Uncharacterized protein (A0A3Q2U7Q1) in Gallus gallus

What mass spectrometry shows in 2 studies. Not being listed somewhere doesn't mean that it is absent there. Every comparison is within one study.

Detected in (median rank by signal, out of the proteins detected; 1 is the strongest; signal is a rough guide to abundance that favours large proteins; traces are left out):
- chondrogenic micromass culture — no. 1300 of 5900 (1 study)
- bursa of Fabricius (Gallus gallus with Reticuloendotheliosis virus) — no. 2300 of 5600 (1 study)

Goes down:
- chondrogenic micromass cultures from chicken embryonic limb bud chondroprogenitor cells | day 15 vs day 1 of chondrogenic culture | 3.3× (n=3)
- chondrogenic micromass cultures from chicken embryonic limb bud chondroprogenitor cells | day 6 vs day 1 of chondrogenic culture | 9.2× (n=3)